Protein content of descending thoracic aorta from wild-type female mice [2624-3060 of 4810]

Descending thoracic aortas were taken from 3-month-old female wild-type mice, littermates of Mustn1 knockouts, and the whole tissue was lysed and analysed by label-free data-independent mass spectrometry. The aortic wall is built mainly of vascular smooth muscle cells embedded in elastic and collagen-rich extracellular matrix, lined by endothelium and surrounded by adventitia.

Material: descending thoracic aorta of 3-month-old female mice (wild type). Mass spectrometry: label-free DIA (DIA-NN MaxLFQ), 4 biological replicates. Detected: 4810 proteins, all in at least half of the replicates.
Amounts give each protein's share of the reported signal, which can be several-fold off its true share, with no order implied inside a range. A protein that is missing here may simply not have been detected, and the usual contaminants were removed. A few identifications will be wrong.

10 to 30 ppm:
symbol	protein
0610011F06Rik	Isoform of Q9DCS2, Protein 0610011F06Rik
Aak1	AP2-associated protein kinase 1
Abcb7	Iron-sulfur clusters transporter ABCB7, mitochondrial
Abhd5	1-acylglycerol-3-phosphate O-acyltransferase ABHD5
Acp5	Tartrate-resistant acid phosphatase type 5
Acss1	Acetyl-coenzyme A synthetase 2-like, mitochondrial
Acss3	Acyl-CoA synthetase short-chain family member 3, mitochondrial
Actr10	Actin-related protein 10
Adi1	Acireductone dioxygenase
Afm	Afamin
Agfg2	Arf-GAP domain and FG repeat-containing protein 2
Aifm2	Ferroptosis suppressor protein 1
Akt1	RAC-alpha serine/threonine-protein kinase
Alad	Delta-aminolevulinic acid dehydratase
Alg5	Dolichyl-phosphate beta-glucosyltransferase
Amdhd2	N-acetylglucosamine-6-phosphate deacetylase
Ampd3	AMP deaminase 3
Angptl2	Angiopoietin-related protein 2
Anks1a	Ankyrin repeat and SAM domain-containing protein 1A
Antxr2	Anthrax toxin receptor 2
Apip	Methylthioribulose-1-phosphate dehydratase
Apob	Apolipoprotein B-100
Arf6	ADP-ribosylation factor 6
Arfgap1	ADP-ribosylation factor GTPase-activating protein 1
Arhgef6	Rho guanine nucleotide exchange factor 6
Arl6ip1	ADP-ribosylation factor-like protein 6-interacting protein 1
Arpc1a	Actin-related protein 2/3 complex subunit 1A
Arsa	Arylsulfatase A
Ate1	Arginyl-tRNA--protein transferase 1
Atp13a1	Endoplasmic reticulum transmembrane helix translocase
Atp6v0a1	V-type proton ATPase 116 kDa subunit a 1
Atp6v1e1	V-type proton ATPase subunit E 1
Atp6v1f	V-type proton ATPase subunit F
Azgp1	Zinc-alpha-2-glycoprotein
Bag1	BAG family molecular chaperone regulator 1
Bag2	BAG family molecular chaperone regulator 2
Bag5	BAG family molecular chaperone regulator 5
Bak1	Bcl-2 homologous antagonist/killer
Bax	Apoptosis regulator BAX
Bcas3	BCAS3 microtubule associated cell migration factor
Bclaf1	Bcl-2-associated transcription factor 1
Bcs1l	Mitochondrial chaperone BCS1
Bod1l	Biorientation of chromosomes in cell division protein 1-like 1
Bpnt2	Golgi-resident adenosine 3',5'-bisphosphate 3'-phosphatase
Brcc3	Lys-63-specific deubiquitinase BRCC36
Brk1	Protein BRICK1
Brox	BRO1 domain-containing protein BROX
Bst2	Bone marrow stromal antigen 2
C1qtnf7	Complement C1q tumor necrosis factor-related protein 7
C2cd2	C2 domain-containing protein 2
Caprin1	Caprin-1
Cars1	Cysteine--tRNA ligase, cytoplasmic
Casp3	Caspase-3
Casq1	Calsequestrin-1
Ccdc124	Coiled-coil domain-containing protein 124
Ccdc141	Coiled-coil domain-containing protein 141
Ccdc22	Coiled-coil domain-containing protein 22
Ccdc25	Coiled-coil domain-containing protein 25
Ccdc47	PAT complex subunit CCDC47
Ccdc50	Coiled-coil domain-containing protein 50
Ccdc93	Coiled-coil domain-containing protein 93
Ccny	Cyclin-Y
Cd109	CD109 antigen
Cd99l2	CD99 antigen-like protein 2
Cdc37l1	Hsp90 co-chaperone Cdc37-like 1
Cdc42bpa	Serine/threonine-protein kinase MRCK alpha
Cdc42ep5	Cdc42 effector protein 5
Cfdp1	Craniofacial development protein 1
Cgnl1	Cingulin-like protein 1
Chchd4	Mitochondrial intermembrane space import and assembly protein 40
Chchd6	MICOS complex subunit Mic25
Ciapin1	Anamorsin
Ckap5	Cytoskeleton-associated protein 5
Clasp1	CLIP-associating protein 1
Clic5	Chloride intracellular channel protein 5
Clstn1	Calsyntenin-1
Cmklr1	Chemerin-like receptor 1
Cnot1	CCR4-NOT transcription complex subunit 1
Cnp	2',3'-cyclic-nucleotide 3'-phosphodiesterase
Coa3	Cytochrome c oxidase assembly factor 3 homolog, mitochondrial
Cog3	Conserved oligomeric Golgi complex subunit 3
Col5a1	Collagen alpha-1(V) chain
Commd1	COMM domain-containing protein 1
Commd2	COMM domain-containing protein 2
Commd3	COMM domain-containing protein 3
Coq10a	Protein Coq10a
Coq3	Ubiquinone biosynthesis O-methyltransferase, mitochondrial
Cox7a2l	Cytochrome c oxidase subunit 7A2-like, mitochondrial
Creld1	Protein disulfide isomerase Creld1
Cstf1	Cleavage stimulation factor subunit 1
Ctbp2	C-terminal-binding protein 2
Ctif	CBP80/20-dependent translation initiation factor
Cttnbp2nl	CTTNBP2 N-terminal-like protein
Cuedc1	CUE domain-containing protein 1
Cul1	Cullin-1
Cul2	Cullin-2
Cyp2d22	Cytochrome P450 CYP2D22
Cyrib	CYFIP-related Rac1 interactor B
Cys1	Cystin-1
Cyth3	Cytohesin-3
Daam1	Disheveled-associated activator of morphogenesis 1
Dctpp1	dCTP pyrophosphatase 1
Ddhd2	Triacylglycerol hydrolase DDHD2
Ddx42	ATP-dependent RNA helicase DDX42
Ddx46	Probable ATP-dependent RNA helicase DDX46
Dmpk	Myotonin-protein kinase
Dnajb1	DnaJ homolog subfamily B member 1
Dnajb6	DnaJ homolog subfamily B member 6
Dnm1	Dynamin-1
Dok1	Docking protein 1
Dpp8	Dipeptidyl peptidase 8
Drg2	Developmentally-regulated GTP-binding protein 2
Ecsit	Evolutionarily conserved signaling intermediate in Toll pathway, mitochondrial
Edc4	Enhancer of mRNA-decapping protein 4
Eef1a2	Elongation factor 1-alpha 2
Efr3a	Protein EFR3 homolog A
Egfr	Epidermal growth factor receptor
Eif2b3	Translation initiation factor eIF2B subunit gamma
Emc1	ER membrane protein complex subunit 1
Emc3	ER membrane protein complex subunit 3
Endog	Endonuclease G, mitochondrial
Enpp4	Bis(5'-adenosyl)-triphosphatase enpp4
Enpp6	Glycerophosphocholine cholinephosphodiesterase ENPP6
Epb41l1	Band 4.1-like protein 1
Epn1	Epsin-1
Eppk1	Epiplakin
Ergic3	Endoplasmic reticulum-Golgi intermediate compartment protein 3
Eri3	ERI1 exoribonuclease 3
Eva1b	Protein eva-1 homolog B
Exoc2	Exocyst complex component 2
Exoc3	Exocyst complex component 3
Exoc8	Exocyst complex component 8
F12	Coagulation factor XII
Faf1	FAS-associated factor 1
Fahd1	Oxaloacetate tautomerase FAHD1, mitochondrial
Fam136a	Protein FAM136A
Fam20b	Glycosaminoglycan xylosylkinase
Fam234a	Protein FAM234A
Fam98b	Protein FAM98B
Fcho2	F-BAR domain only protein 2
Fgd5	FYVE, RhoGEF and PH domain-containing protein 5
Fkbp15	FK506-binding protein 15
Flii	Protein flightless-1 homolog
Fn3krp	Ketosamine-3-kinase
Fndc1	Protein Fndc1
Fntb	Protein farnesyltransferase subunit beta
Fryl	Protein Fryl
Gab1	GRB2-associated-binding protein 1
Gamt	Guanidinoacetate N-methyltransferase
Gatd1	Glutamine amidotransferase-like class 1 domain-containing protein 1
Gcat	2-amino-3-ketobutyrate coenzyme A ligase, mitochondrial
Gde1	Glycerophosphodiester phosphodiesterase 1
Gfus	GDP-L-fucose synthase
Ggps1	Geranylgeranyl pyrophosphate synthase
Gk	Glycerol kinase
Gltp	Glycolipid transfer protein
Gm4788	Isoform of E9Q8B5, Protein Gm4788
Gmfb	Glia maturation factor beta
Gng11	Guanine nucleotide-binding protein G(I)/G(S)/G(O) subunit gamma-11
Gng7	Guanine nucleotide-binding protein G(I)/G(S)/G(O) subunit gamma-7
Golga5	Golgin subfamily A member 5
Gopc	Golgi-associated PDZ and coiled-coil motif-containing protein
Gpc4	Glypican-4
Gprc5a	Retinoic acid-induced protein 3
Gsk3a	Glycogen synthase kinase-3 alpha
Gtf2f2	General transcription factor IIF subunit 2
Gtf2i	General transcription factor II-I
Gtf3c4	General transcription factor 3C polypeptide 4
Gtpbp1	GTP-binding protein 1
Gusb	Beta-glucuronidase
Hapln1	Hyaluronan and proteoglycan link protein 1
Hbq1b	Protein Hbq1b
Hcls1	Hematopoietic lineage cell-specific protein
Heatr5b	HEAT repeat-containing protein 5B
Heg1	Protein HEG homolog 1
Hint3	Adenosine 5'-monophosphoramidase HINT3
Hmgb3	High mobility group protein B3
Hmgcl	Hydroxymethylglutaryl-CoA lyase, mitochondrial
Hnrnph3	Isoform of D3Z3N4, MCG11326, isoform CRA_b
Hras	GTPase HRas
Hspa13	Heat shock 70 kDa protein 13
Hspa4l	Heat shock 70 kDa protein 4L
Igf2r	Cation-independent mannose-6-phosphate receptor
Igfbp5	Insulin-like growth factor-binding protein 5
Igsf8	Immunoglobulin superfamily member 8
Iigp1	Interferon-inducible GTPase 1
Ik	Protein Red
Ilf2	Interleukin enhancer-binding factor 2
Ilkap	Integrin-linked kinase-associated serine/threonine phosphatase 2C
Irgm1	Immunity-related GTPase family M protein 1
Isca2	Iron-sulfur cluster assembly 2 homolog, mitochondrial
Isy1	Pre-mRNA-splicing factor ISY1 homolog
Itga2b	Integrin alpha-IIb
Itm2b	Integral membrane protein 2B
Itpk1	Inositol-tetrakisphosphate 1-kinase
Itpkb	Inositol 1,4,5-trisphosphate 3-kinase B
Jak1	Tyrosine-protein kinase JAK1
Jpt2	Jupiter microtubule associated homolog 2
Kctd10	BTB/POZ domain-containing adapter for CUL3-mediated RhoA degradation protein 3
Kif13b	Kinesin-like protein
Kirrel1	Kin of IRRE-like protein 1
Klc4	Kinesin light chain 4
Lamtor1	Ragulator complex protein LAMTOR1
Lamtor3	Ragulator complex protein LAMTOR3
Lemd3	Inner nuclear membrane protein Man1
Lgals9	Galectin-9
Lix1l	LIX1-like protein
Lsm14a	Protein LSM14 homolog A
Luzp1	Leucine zipper protein 1
Lyrm4	LYR motif-containing protein 4
Lyve1	Lymphatic vessel endothelial hyaluronic acid receptor 1
Map2k2	Dual specificity mitogen-activated protein kinase kinase 2
Map2k4	Dual specificity mitogen-activated protein kinase kinase 4
Mboat7	Membrane-bound acylglycerophosphatidylinositol O-acyltransferase MBOAT7
Mcrip1	Mapk-regulated corepressor-interacting protein 1
Mcu	Calcium uniporter protein, mitochondrial
Metap1	Methionine aminopeptidase 1
Mgl2	Macrophage galactose N-acetyl-galactosamine specific lectin 2
Mical2	[F-actin]-monooxygenase MICAL2
Micos13	MICOS complex subunit MIC13
Mif4gd	MIF4G domain-containing protein
Mmrn1	Multimerin-1
Mob2	MOB kinase activator 2
Mpi	Mannose-6-phosphate isomerase
Mrps23	Small ribosomal subunit protein mS23
Mrps7	Small ribosomal subunit protein uS7m
Mrps9	Small ribosomal subunit protein uS9m
Msi2	RNA-binding protein Musashi homolog 2
Msrb1	Methionine-R-sulfoxide reductase B1
Msrb2	Methionine-R-sulfoxide reductase B2, mitochondrial
mt-Nd2	NADH-ubiquinone oxidoreductase chain 2
Mup2	Major urinary protein 2
Mybbp1a	Myb-binding protein 1A
Myef2	Myelin expression factor 2
Naglu	Alpha-N-acetylglucosaminidase
Ncbp1	Nuclear cap-binding protein subunit 1
Ndufaf1	Complex I intermediate-associated protein 30, mitochondrial
Neo1	Neogenin
Nfic	Nuclear factor 1 C-type
Ngly1	Peptide-N(4)-(N-acetyl-beta-glucosaminyl)asparagine amidase
Nlrx1	NLR family member X1
Nmi	N-myc-interactor
Nop10	H/ACA ribonucleoprotein complex subunit 3
Npr1	Atrial natriuretic peptide receptor 1
Nr3c1	Glucocorticoid receptor
Nsdhl	Sterol-4-alpha-carboxylate 3-dehydrogenase, decarboxylating
Nsun2	RNA cytosine C(5)-methyltransferase NSUN2
Ntrk3	NT-3 growth factor receptor
Nudcd1	NudC domain-containing protein 1
Nudt21	Cleavage and polyadenylation specificity factor subunit 5
Numbl	Numb-like protein
Nup205	MCG21756, isoform CRA_b
Nup214	Nuclear pore complex protein Nup214
Nup35	Nucleoporin NUP35
Nup88	Nuclear pore complex protein Nup88
Nup98	Nuclear pore complex protein Nup98-Nup96
Nxn	Nucleoredoxin
Ocrl	Inositol polyphosphate 5-phosphatase OCRL
Ogt	UDP-N-acetylglucosamine--peptide N-acetylglucosaminyltransferase 110 kDa subunit
Osbpl3	Oxysterol-binding protein-related protein 3
Osbpl9	Oxysterol-binding protein-related protein 9
Oxsm	3-oxoacyl-[acyl-carrier-protein] synthase, mitochondrial
P10404	MLV-related proviral Env polyprotein
P3h3	Prolyl 3-hydroxylase 3
P4ha2	Prolyl 4-hydroxylase subunit alpha-2
Pabpc4	Polyadenylate-binding protein
Pacsin3	Protein kinase C and casein kinase II substrate protein 3
Pals2	Protein PALS2
Pam	Peptidyl-glycine alpha-amidating monooxygenase
Pam16	Mitochondrial import inner membrane translocase subunit TIM16
Parp1	Poly [ADP-ribose] polymerase 1
Pck1	Phosphoenolpyruvate carboxykinase, cytosolic [GTP]
Pcyox1l	Prenylcysteine oxidase 1-like
Pdcl	Phosducin-like protein
Pde5a	cGMP-specific 3',5'-cyclic phosphodiesterase
Pde6d	Retinal rod rhodopsin-sensitive cGMP 3',5'-cyclic phosphodiesterase subunit delta
Pdk4	[Pyruvate dehydrogenase (acetyl-transferring)] kinase isozyme 4, mitochondrial
Pex5	Peroxisomal targeting signal 1 receptor
Pkn2	Serine/threonine-protein kinase N2
Plgrkt	Plasminogen receptor (KT)
Plpp1	Phospholipid phosphatase 1
Pltp	Phospholipid transfer protein
Plvap	Plasmalemma vesicle-associated protein
Pnpla2	Patatin-like phospholipase domain-containing protein 2
Pofut1	GDP-fucose protein O-fucosyltransferase 1
Pon1	Serum paraoxonase/arylesterase 1
Ppm1g	Protein phosphatase 1G
Ppp2r5e	Serine/threonine-protein phosphatase 2A 56 kDa regulatory subunit epsilon isoform
Ppp5c	Serine/threonine-protein phosphatase 5
Ppp6c	Serine/threonine-protein phosphatase 6 catalytic subunit
Ppt1	Palmitoyl-protein thioesterase 1
Prpf40a	Pre-mRNA-processing factor 40 homolog A
Prpsap2	Phosphoribosyl pyrophosphate synthase-associated protein 2
Prune1	Exopolyphosphatase PRUNE1
Psmb8	Proteasome subunit beta type-8
Psmd10	26S proteasome non-ATPase regulatory subunit 10
Psme3	Proteasome activator complex subunit 3
Psmg1	Proteasome assembly chaperone 1
Pspc1	Paraspeckle component 1
Psph	Phosphoserine phosphatase
Pter	N-acetyltaurine hydrolase
Ptpn23	Tyrosine-protein phosphatase non-receptor type 23
Ptpn9	Tyrosine-protein phosphatase non-receptor type 9
Ptprz1	Receptor-type tyrosine-protein phosphatase zeta
Ptrhd1	Putative peptidyl-tRNA hydrolase PTRHD1
Pts	6-pyruvoyl tetrahydrobiopterin synthase
Pum2	Pumilio homolog 2
Pycard	Apoptosis-associated speck-like protein containing a CARD
Q6PIU9	Uncharacterized protein FLJ45252 homolog
Q91WE4	UPF0729 protein C18orf32 homolog
Q9D7E4	UPF0449 protein C19orf25 homolog
Rab11fip5	Rab11 family-interacting protein 5
Rab12	Ras-related protein Rab-12
Rab23	Ras-related protein Rab-23
Rab33b	Ras-related protein Rab-33B
Rab34	Ras-related protein Rab-34
Rab35	Ras-related protein Rab-35
Rab3a	Ras-related protein Rab-3A
Rab3gap2	Rab3 GTPase-activating protein non-catalytic subunit
Rabif	Guanine nucleotide exchange factor MSS4
Rarres2	Retinoic acid receptor responder protein 2
Rasip1	Ras-interacting protein 1
Rbm15	RNA-binding protein 15
Rbm17	Splicing factor 45
Rbpj	Recombining binding protein suppressor of hairless
Rbpms2	RNA-binding protein with multiple splicing 2
Rcsd1	CapZ-interacting protein
Rer1	Protein RER1
Rftn2	Raftlin-2
Rheb	GTP-binding protein Rheb
Rnf114	E3 ubiquitin-protein ligase RNF114
Rpp30	Ribonuclease P protein subunit p30
Rrad	GTP-binding protein RAD
Rraga	Ras-related GTP-binding protein A
Rras2	Ras-related protein R-Ras2
Rtn4ip1	NAD(P)H oxidoreductase RTN4IP1, mitochondrial
Rufy1	RUN and FYVE domain-containing protein 1
S100a1	Protein S100-A1
Sart3	Spliceosome associated factor 3, U4/U6 recycling protein
Scamp2	Secretory carrier-associated membrane protein 2
Scly	Selenocysteine lyase
Scn7a	Sodium channel protein type 7 subunit alpha
Scrib	Protein scribble homolog
Sdf4	45 kDa calcium-binding protein
Sec14l2	SEC14-like protein 2
Sec23b	Protein transport protein Sec23B
Sec24b	Protein Sec24b
Selenoo	Protein adenylyltransferase SelO, mitochondrial
Selenos	Selenoprotein S
Selp	P-selectin
Serinc3	Serine incorporator 3
Serpina1e	Alpha-1-antitrypsin 1-5
Serpina3m	Serine protease inhibitor A3M
Serpina3n	Serine protease inhibitor A3N
Sf3a2	Splicing factor 3A subunit 2
Sh3d19	SH3 domain-containing protein 19
Slc2a4	Solute carrier family 2, facilitated glucose transporter member 4
Slc8a2	Sodium/calcium exchanger 2
Slirp	SRA stem-loop-interacting RNA-binding protein, mitochondrial
Sltm	SAFB-like transcription modulator
Smad2	Mothers against decapentaplegic homolog 2
Smap	Small acidic protein
Smap1	Stromal membrane-associated protein 1
Smap2	Stromal membrane-associated protein 2
Smarca2	SWI/SNF-related matrix-associated actin-dependent regulator of chromatin subfamily A member 2
Smarca5	SWI/SNF-related matrix-associated actin-dependent regulator of chromatin subfamily A member 5
Smarce1	SWI/SNF-related matrix-associated actin-dependent regulator of chromatin subfamily E member 1
Smoc2	SPARC-related modular calcium-binding protein 2
Snap29	Synaptosomal-associated protein 29
Snf8	Vacuolar-sorting protein SNF8
Snw1	SNW domain-containing protein 1
Snx27	Sorting nexin-27
Snx7	Sorting nexin-7
Sort1	Sortilin
Srgap2	SLIT-ROBO Rho GTPase-activating protein 2
Srp14	Signal recognition particle 14 kDa protein
Srrm1	Serine/arginine repetitive matrix protein 1
Srsf5	Serine/arginine-rich splicing factor 5
Ssrp1	FACT complex subunit SSRP1
Ssu72	RNA polymerase II subunit A C-terminal domain phosphatase SSU72
Stam	Signal transducing adapter molecule 1
Stat1	Signal transducer and activator of transcription 1
Stmn1	Stathmin
Stx5	Syntaxin-5
Stxbp5	Syntaxin-binding protein 5
Stxbp6	Syntaxin-binding protein 6
Sulf2	Extracellular sulfatase Sulf-2
Supt16h	FACT complex subunit SPT16
Sync	Syncoilin
Syne1	Nesprin-1
Syngr3	Synaptogyrin-3
Tacc1	Transforming acidic coiled-coil-containing protein 1
Tacc2	Isoform of Q9JJG0, Transforming acidic coiled-coil-containing protein 2
Taf15	Protein Taf15
Taok1	Serine/threonine-protein kinase TAO1
Tbc1d10b	TBC1 domain family member 10B
Tbc1d2b	TBC1 domain family member 2B
Tbcc	Tubulin-specific chaperone C
Tbl1x	F-box-like/WD repeat-containing protein TBL1X
Tex264	Testis-expressed protein 264 homolog
Thoc1	THO complex subunit 1
Thyn1	Thymocyte nuclear protein 1
Timm8b	Mitochondrial import inner membrane translocase subunit Tim8 B
Tm9sf4	Transmembrane 9 superfamily member 4
Tmem126a	Transmembrane protein 126A
Tmem165	Putative divalent cation/proton antiporter TMEM165
Tmem30a	Cell cycle control protein 50A
Tmem87a	Transmembrane protein 87A
Tmem9b	Transmembrane protein 9B
Tmod2	Tropomodulin-2
Tmtc3	Protein O-mannosyl-transferase TMTC3
Tpsb2	Tryptase beta-2
Trappc4	Trafficking protein particle complex subunit 4
Trappc6b	Trafficking protein particle complex subunit 6B
Tsfm	Elongation factor Ts, mitochondrial
Ttc38	Tetratricopeptide repeat protein 38
Tubb1	Tubulin beta-1 chain
U2surp	U2 snRNP-associated SURP motif-containing protein
Ube2r2	Ubiquitin-conjugating enzyme E2 R2
Ube3a	Ubiquitin-protein ligase E3A
Ubxn6	UBX domain-containing protein 6
Uck1	Uridine-cytidine kinase 1
Ufl1	E3 UFM1-protein ligase 1
Usp19	Ubiquitin carboxyl-terminal hydrolase 19
Usp7	Ubiquitin carboxyl-terminal hydrolase 7
Vamp2	Vesicle-associated membrane protein 2
Vps18	Vacuolar protein sorting-associated protein 18 homolog
Vps28	Vacuolar protein sorting-associated protein 28 homolog
Vps4a	Vacuolar protein sorting-associated protein 4A
Wdfy1	WD repeat and FYVE domain-containing protein 1
Wdr5	WD repeat-containing protein 5
Wfs1	Wolframin
Wnk1	Serine/threonine-protein kinase WNK1
Xrn2	5'-3' exoribonuclease 2
Yipf4	Protein YIPF4
Ythdf3	YTH domain-containing family protein 3
Zpr1	Zinc finger protein ZPR1